Leupaxin (LPXN) in Sus scrofa [I3LNC5]

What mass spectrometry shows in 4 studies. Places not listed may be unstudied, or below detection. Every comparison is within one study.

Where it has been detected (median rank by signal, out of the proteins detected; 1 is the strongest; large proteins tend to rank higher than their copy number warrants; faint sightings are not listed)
- peripheral blood mononuclear cells | #880 of 2800 (1 study)
- cecum | #1500 of 3500 (1 study)
- proximal colon | #1500 of 3500 (1 study)
- lung | #2300 of 4600 (1 study)
- jejunum | #2200 of 3500 (1 study)
- lung | #3300 of 6100 (1 study)